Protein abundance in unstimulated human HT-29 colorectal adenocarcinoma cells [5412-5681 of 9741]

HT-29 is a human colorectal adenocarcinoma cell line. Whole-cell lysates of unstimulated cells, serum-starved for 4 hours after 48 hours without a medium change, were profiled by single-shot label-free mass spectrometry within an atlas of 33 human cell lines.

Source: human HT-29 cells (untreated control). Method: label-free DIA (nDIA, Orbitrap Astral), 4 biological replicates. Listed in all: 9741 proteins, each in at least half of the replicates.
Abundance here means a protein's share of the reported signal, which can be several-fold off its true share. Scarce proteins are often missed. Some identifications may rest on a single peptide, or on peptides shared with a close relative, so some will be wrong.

MAP7 domain-containing protein 1 (MAP7D1): 14 ppm; E3 ubiquitin-protein ligase TRIM4 (TRIM4): 14 ppm; Vacuolar protein sorting-associated protein 8 homolog (VPS8): 14 ppm; HAUS augmin-like complex subunit 8 (HAUS8): 14 ppm; Cyclic AMP-dependent transcription factor ATF-2 (ATF2): 14 ppm; Phosphatidylserine decarboxylase proenzyme, mitochondrial (PISD): 14 ppm; Histone RNA hairpin-binding protein (SLBP): 14 ppm; Zinc finger FYVE domain-containing protein 16 (ZFYVE16): 14 ppm; Diacylglycerol lipase-beta (DAGLB): 14 ppm; Peregrin (BRPF1): 14 ppm; Xyloside xylosyltransferase 1 (XXYLT1): 14 ppm; ADP-ribosylation factor-binding protein GGA3 (GGA3): 14 ppm; Nuclear valosin-containing protein-like (NVL): 14 ppm; cGMP-dependent 3',5'-cyclic phosphodiesterase (PDE2A): 14 ppm; Dol-P-Glc:Glc(2)Man(9)GlcNAc(2)-PP-Dol alpha-1,2-glucosyltransferase (ALG10): 14 ppm; Histone-lysine N-methyltransferase SETD2 (SETD2): 14 ppm; Eukaryotic elongation factor 2 kinase (EEF2K): 14 ppm; Serine-protein kinase ATM (ATM): 14 ppm; Aldo-keto reductase family 7 member A3 (AKR7A3): 14 ppm; Box C/D snoRNA protein 1 (ZNHIT6): 14 ppm; WD repeat-containing protein 89 (WDR89): 14 ppm; Cyclin-H (CCNH): 14 ppm; Sterol O-acyltransferase 1 (SOAT1): 14 ppm; TBC1 domain family member 2B (TBC1D2B): 14 ppm; Thioredoxin reductase-like selenoprotein T (SELENOT): 14 ppm; Succinate dehydrogenase assembly factor 4, mitochondrial (SDHAF4): 14 ppm.
Baculoviral IAP repeat-containing protein 2 (BIRC2): 14 ppm; Serine/threonine-protein kinase Chk2 (CHEK2): 14 ppm; ARF GTPase-activating protein GIT2 (GIT2): 14 ppm; Syntaxin-binding protein 6 (STXBP6): 14 ppm; Nuclear envelope integral membrane protein 1 (NEMP1): 14 ppm; LIM and calponin homology domains-containing protein 1 (LIMCH1): 14 ppm; Splicing factor YJU2 (YJU2): 14 ppm; Phosphorylase b kinase regulatory subunit alpha, liver isoform (PHKA2): 14 ppm; Nuclear factor related to kappa-B-binding protein (NFRKB): 14 ppm; PMS1 protein homolog 1 (PMS1): 14 ppm; Band 4.1-like protein 5 (EPB41L5): 14 ppm; Protein Smaug homolog 2 (SAMD4B): 14 ppm; Guided entry of tail-anchored proteins factor CAMLG (CAMLG): 14 ppm; Cytoplasmic tRNA 2-thiolation protein 2 (CTU2): 14 ppm; Nonsense-mediated mRNA decay factor SMG5 (SMG5): 14 ppm; Cell cycle regulator of non-homologous end joining (CYREN): 14 ppm; Insulin receptor (INSR): 14 ppm; Rho GTPase-activating protein 8 (ARHGAP8): 14 ppm; Pleckstrin-2 (PLEK2): 14 ppm; GTPase HRas (HRAS): 14 ppm; Volume-regulated anion channel subunit LRRC8A (LRRC8A): 14 ppm; Protein zer-1 homolog (ZER1): 14 ppm; Calcium-binding and coiled-coil domain-containing protein 1 (CALCOCO1): 13 ppm; Phosphopantothenoylcysteine decarboxylase (PPCDC): 13 ppm; T-complex protein 11-like protein 1 (TCP11L1): 13 ppm; Complex I intermediate-associated protein 30, mitochondrial (NDUFAF1): 13 ppm.
Polypeptide N-acetylgalactosaminyltransferase 14 (GALNT14): 13 ppm; RNA polymerase II elongation factor ELL (ELL): 13 ppm; Transcription factor 12 (TCF12): 13 ppm; Centromere protein H (CENPH): 13 ppm; Phosphatidylinositol 4-kinase type 2-beta (PI4K2B): 13 ppm; Myotubularin-related protein 10 (MTMR10): 13 ppm; Selenoprotein S (SELENOS): 13 ppm; Transforming growth factor-beta receptor-associated protein 1 (TGFBRAP1): 13 ppm; Mannosyl-oligosaccharide 1,2-alpha-mannosidase IA (MAN1A1): 13 ppm; Prominin-2 (PROM2): 13 ppm; Glycerol-3-phosphate dehydrogenase [NAD(+)], cytoplasmic (GPD1): 13 ppm; Phosphatidate cytidylyltransferase, mitochondrial (TAMM41): 13 ppm; Calcineurin-binding protein cabin-1 (CABIN1): 13 ppm; Histone acetyltransferase p300 (EP300): 13 ppm; Uncharacterized protein C1orf122 (C1orf122): 13 ppm; AN1-type zinc finger protein 6 (ZFAND6): 13 ppm; Calcium uptake protein 1, mitochondrial (MICU1): 13 ppm; E3 ubiquitin-protein ligase RNF123 (RNF123): 13 ppm; Insulin-like growth factor 1 receptor (IGF1R): 13 ppm; Transient receptor potential cation channel subfamily M member 4 (TRPM4): 13 ppm; Protein FAM76B (FAM76B): 13 ppm; Plasminogen receptor (KT) (PLGRKT): 13 ppm; Transcription termination factor 3, mitochondrial (MTERF3): 13 ppm; Gem-associated protein 2 (GEMIN2): 13 ppm; DNA fragmentation factor subunit beta (DFFB): 13 ppm; Trafficking protein particle complex subunit 11 (TRAPPC11): 13 ppm.
Chloride channel protein 2 (CLCN2): 13 ppm; Protein ECT2 (ECT2): 13 ppm; Mitogen-activated protein kinase kinase kinase kinase 5 (MAP4K5): 13 ppm; Serine/threonine-protein kinase WNK2 (WNK2): 13 ppm; Centrosomal protein of 44 kDa (CEP44): 13 ppm; MICOS complex subunit MIC25 (CHCHD6): 13 ppm; Rap guanine nucleotide exchange factor 6 (RAPGEF6): 13 ppm; Maestro heat-like repeat-containing protein family member 1 (MROH1): 13 ppm; Protein odr-4 homolog (ODR4): 13 ppm; Programmed cell death protein 2 (PDCD2): 13 ppm; Calcium uptake protein 2, mitochondrial (MICU2): 13 ppm; ADP-ribosylation factor-like protein 2-binding protein (ARL2BP): 13 ppm; PDZ and LIM domain protein 2 (PDLIM2): 13 ppm; Holocytochrome c-type synthase (HCCS): 13 ppm; Pantothenate kinase 1 (PANK1): 13 ppm; Translation initiation factor IF-3, mitochondrial (MTIF3): 13 ppm; LETM1 domain-containing protein 1 (LETMD1): 13 ppm; STING ER exit protein (STEEP1): 13 ppm; Probable ATP-dependent RNA helicase DDX60-like (DDX60L): 13 ppm; TATA element modulatory factor (TMF1): 13 ppm; Peroxisomal trans-2-enoyl-CoA reductase (PECR): 13 ppm; Phosphofurin acidic cluster sorting protein 2 (PACS2): 13 ppm; Uncharacterized protein C19orf47 (C19orf47): 13 ppm; Sorbin and SH3 domain-containing protein 2 (SORBS2): 13 ppm; Sarcoplasmic/endoplasmic reticulum calcium ATPase regulator ARLN (ARLN): 13 ppm; Inner centromere protein (INCENP): 13 ppm.
Engulfment and cell motility protein 2 (ELMO2): 13 ppm; S-adenosyl-L-methionine-dependent tRNA 4-demethylwyosine synthase TYW1 (TYW1): 13 ppm; Mediator of RNA polymerase II transcription subunit 10 (MED10): 13 ppm; Histone-lysine N-methyltransferase EZH2 (EZH2): 13 ppm; Protein furry homolog (FRY): 13 ppm; Stromal membrane-associated protein 2 (SMAP2): 13 ppm; Cyclin-T1 (CCNT1): 13 ppm; Zinc finger protein 800 (ZNF800): 13 ppm; Kinetochore protein Nuf2 (NUF2): 13 ppm; Serine/threonine-protein kinase ULK3 (ULK3): 13 ppm; Transmembrane protein 238 (TMEM238): 13 ppm; Unconventional myosin-Ig (MYO1G): 13 ppm; Plasma serine protease inhibitor (SERPINA5): 13 ppm; Phospholysine phosphohistidine inorganic pyrophosphate phosphatase (LHPP): 13 ppm; Cytochrome c oxidase assembly factor 4 homolog, mitochondrial (COA4): 13 ppm; Alpha-1,2-mannosyltransferase ALG9 (ALG9): 13 ppm; Phosphomannomutase 1 (PMM1): 13 ppm; Golgi-associated kinase 1B (GASK1B): 13 ppm; Transmembrane protein 164 (TMEM164): 13 ppm; Protein phosphatase 1H (PPM1H): 13 ppm; Protein Hook homolog 3 (HOOK3): 13 ppm; WD repeat and FYVE domain-containing protein 3 (WDFY3): 13 ppm; Tetratricopeptide repeat protein 39C (TTC39C): 13 ppm; Tyrosine-protein phosphatase non-receptor type 3 (PTPN3): 13 ppm; OTU domain-containing protein 7B (OTUD7B): 13 ppm; Cytospin-A (SPECC1L): 13 ppm.
Thymidine phosphorylase (TYMP): 13 ppm; PTB domain-containing engulfment adapter protein 1 (GULP1): 13 ppm; Transcription factor ETV6 (ETV6): 13 ppm; Phosphatidylinositol 4-phosphate 3-kinase C2 domain-containing subunit beta (PIK3C2B): 13 ppm; Autophagy-related protein 2 homolog A (ATG2A): 13 ppm; Mitogen-activated protein kinase 9 (MAPK9): 13 ppm; Selenoprotein H (SELENOH): 13 ppm; Protein phosphatase inhibitor 2 (PPP1R2): 13 ppm; Folylpolyglutamate synthase, mitochondrial (FPGS): 13 ppm; Chromatin-remodeling ATPase INO80 (INO80): 13 ppm; M-phase phosphoprotein 6 (MPHOSPH6): 13 ppm; Protein FAM234A (FAM234A): 13 ppm; Taperin (TPRN): 13 ppm; Checkpoint protein HUS1 (HUS1): 13 ppm; Transcription factor E2F4 (E2F4): 13 ppm; Atrophin-1 (ATN1): 13 ppm; Pantothenate kinase 2, mitochondrial (PANK2): 13 ppm; RecQ-mediated genome instability protein 2 (RMI2): 13 ppm; Cysteine-rich and transmembrane domain-containing protein 1 (CYSTM1): 13 ppm; Pseudouridylate synthase RPUSD4, mitochondrial (RPUSD4): 13 ppm; Ethanolamine kinase 1 (ETNK1): 13 ppm; Armadillo-like helical domain-containing protein 3 (ARMH3): 13 ppm; H(+)/Cl(-) exchange transporter 7 (CLCN7): 13 ppm; Coiled-coil domain-containing protein 91 (CCDC91): 13 ppm; DNA replication complex GINS protein PSF1 (GINS1): 13 ppm; Lymphocyte antigen 75 (LY75): 13 ppm.
Transcription factor Sp1 (SP1): 13 ppm; HIRA-interacting protein 3 (HIRIP3): 13 ppm; Sphingosine-1-phosphate phosphatase 1 (SGPP1): 13 ppm; Serine protease FAM111B (FAM111B): 13 ppm; Four and a half LIM domains protein 3 (FHL3): 13 ppm; Sialate O-acetylesterase (SIAE): 13 ppm; Acyl-CoA dehydrogenase family member 10 (ACAD10): 13 ppm; Optineurin (OPTN): 13 ppm; Cullin-7 (CUL7): 13 ppm; Intermembrane lipid transfer protein VPS13D (VPS13D): 13 ppm; Lysine-specific histone demethylase 2 (KDM1B): 13 ppm; tRNA (guanosine(18)-2'-O)-methyltransferase TARBP1 (TARBP1): 13 ppm; FYVE, RhoGEF and PH domain-containing protein 3 (FGD3): 13 ppm; TBC1 domain family member 10A (TBC1D10A): 13 ppm; ETS domain-containing transcription factor ERF (ERF): 13 ppm; Diphthine--ammonia ligase (DPH6): 13 ppm; Glucose-6-phosphate exchanger SLC37A4 (SLC37A4): 13 ppm; Transcription initiation factor TFIID subunit 1-like (TAF1L): 13 ppm; Alcohol dehydrogenase 6 (ADH6): 13 ppm; Protein FAM8A1 (FAM8A1): 13 ppm; 3-oxoacyl-[acyl-carrier-protein] synthase, mitochondrial (OXSM): 13 ppm; EKC/KEOPS complex subunit LAGE3 (LAGE3): 13 ppm; WD repeat-containing protein 35 (WDR35): 13 ppm; RNA polymerase II-associated protein 1 (RPAP1): 13 ppm; NAD-capped RNA hydrolase NUDT12 (NUDT12): 13 ppm; EEF1A lysine methyltransferase 2 (EEF1AKMT2): 13 ppm.
Homer protein homolog 1 (HOMER1): 13 ppm; Actin filament-associated protein 1-like 2 (AFAP1L2): 13 ppm; Probable ATP-dependent RNA helicase DHX34 (DHX34): 13 ppm; Ras GTPase-activating protein nGAP (RASAL2): 13 ppm; Beclin-1 (BECN1): 13 ppm; Transcription elongation factor A protein-like 4 (TCEAL4): 13 ppm; Origin recognition complex subunit 6 (ORC6): 13 ppm; DNA polymerase beta (POLB): 13 ppm; Probable RNA-binding protein EIF1AD (EIF1AD): 13 ppm; Coiled-coil domain-containing protein 18 (CCDC18): 13 ppm; Zinc finger and BTB domain-containing protein 16 (ZBTB16): 13 ppm; Complex I assembly factor TIMMDC1, mitochondrial (TIMMDC1): 13 ppm; UV radiation resistance-associated gene protein (UVRAG): 13 ppm; Zinc finger C3H1 domain-containing protein (ZFC3H1): 13 ppm; Transmembrane protein 62 (TMEM62): 13 ppm; E3 ubiquitin-protein ligase TRIM11 (TRIM11): 13 ppm; Ephrin type-B receptor 3 (EPHB3): 13 ppm; Tectonin beta-propeller repeat-containing protein 1 (TECPR1): 13 ppm; Ribitol 5-phosphate transferase FKRP (FKRP): 13 ppm; HLA class I histocompatibility antigen, alpha chain E (HLA-E): 13 ppm; Homeobox protein PKNOX2 (PKNOX2): 13 ppm; Exostosin-2 (EXT2): 13 ppm; Myotubularin-related protein 5 (SBF1): 13 ppm; Uncharacterized protein FAM241A (FAM241A): 13 ppm; UDP-glucuronic acid decarboxylase 1 (UXS1): 13 ppm; BAG family molecular chaperone regulator 4 (BAG4): 13 ppm.
Prolyl endopeptidase-like (PREPL): 13 ppm; Cysteine and histidine-rich protein 1 (CYHR1): 13 ppm; Zinc finger CCHC-type and RNA-binding motif-containing protein 1 (ZCRB1): 12 ppm; Mitogen-activated protein kinase 8 (MAPK8): 12 ppm; Serine/threonine-protein kinase tousled-like 2 (TLK2): 12 ppm; Adrenodoxin, mitochondrial (FDX1): 12 ppm; Caspase recruitment domain-containing protein 9 (CARD9): 12 ppm; Phosphatidylinositol-3,5-bisphosphate 3-phosphatase MTMR14 (MTMR14): 12 ppm; Scinderin (SCIN): 12 ppm; Very large A-kinase anchor protein (CRYBG3): 12 ppm; Fibrosin-1-like protein (FBRSL1): 12 ppm; Intron Large complex component GCFC2 (GCFC2): 12 ppm; 3-oxoacyl-[acyl-carrier-protein] reductase (CBR4): 12 ppm; Phosphatidylinositol 4-kinase beta (PI4KB): 12 ppm; UPF0489 protein C5orf22 (C5orf22): 12 ppm; Serine/threonine-protein kinase DCLK3 (DCLK3): 12 ppm; Nischarin (NISCH): 12 ppm; NADH dehydrogenase [ubiquinone] 1 subunit C1, mitochondrial (NDUFC1): 12 ppm; Homeobox protein Hox-C8 (HOXC8): 12 ppm; Probable JmjC domain-containing histone demethylation protein 2C (JMJD1C): 12 ppm; Ubiquitin carboxyl-terminal hydrolase 13 (USP13): 12 ppm; Translation factor GUF1, mitochondrial (GUF1): 12 ppm; Lysine-specific demethylase 3A (KDM3A): 12 ppm; Protein disulfide isomerase CRELD2 (CRELD2): 12 ppm; NF-kappa-B inhibitor alpha (NFKBIA): 12 ppm; DDB1- and CUL4-associated factor 16 (DCAF16): 12 ppm.
Keratin, type I cytoskeletal 17 (KRT17): 12 ppm; Proline-rich protein 36 (PRR36): 12 ppm; Xaa-Pro aminopeptidase 3 (XPNPEP3): 12 ppm; Retinaldehyde dehydrogenase 3 (ALDH1A3): 12 ppm; SH3 domain-containing protein 19 (SH3D19): 12 ppm; Leukocyte receptor cluster member 1 (LENG1): 12 ppm; Intracellular hyaluronan-binding protein 4 (HABP4): 12 ppm; 2-(3-amino-3-carboxypropyl)histidine synthase subunit 2 (DPH2): 12 ppm; Complex I assembly factor TMEM126B, mitochondrial (TMEM126B): 12 ppm; DnaJ homolog subfamily C member 5 (DNAJC5): 12 ppm; Lambda-crystallin homolog (CRYL1): 12 ppm; Protein TASOR 2 (TASOR2): 12 ppm; 52 kDa repressor of the inhibitor of the protein kinase (THAP12): 12 ppm; Transcription factor JunD (JUND): 12 ppm; Spatacsin (SPG11): 12 ppm; Glutathione hydrolase 1 proenzyme (GGT1): 12 ppm; GTP-binding protein 8 (GTPBP8): 12 ppm; Transcription elongation factor, mitochondrial (TEFM): 12 ppm; Tubulin alpha chain-like 3 (TUBAL3): 12 ppm; Sodium-dependent phosphate transporter 1 (SLC20A1): 12 ppm; Zinc finger protein 318 (ZNF318): 12 ppm; Fatty-acid amide hydrolase 1 (FAAH): 12 ppm; MICAL-like protein 2 (MICALL2): 12 ppm; Inhibitor of growth protein 5 (ING5): 12 ppm; Melanoma-associated antigen D1 (MAGED1): 12 ppm; Beta-arrestin-2 (ARRB2): 12 ppm.
DmX-like protein 2 (DMXL2): 12 ppm; FLYWCH-type zinc finger-containing protein 1 (FLYWCH1): 12 ppm; Protein canopy homolog 4 (CNPY4): 12 ppm; Myopalladin (MYPN): 12 ppm; Leucine-rich repeat and calponin homology domain-containing protein 4 (LRCH4): 12 ppm; WD repeat-containing protein 62 (WDR62): 12 ppm; Protein unc-79 homolog (UNC79): 12 ppm; Glutathione S-transferase theta-2 (GSTT2): 12 ppm; Serine/threonine-protein kinase RIO1 (RIOK1): 12 ppm; SID1 transmembrane family member 2 (SIDT2): 12 ppm.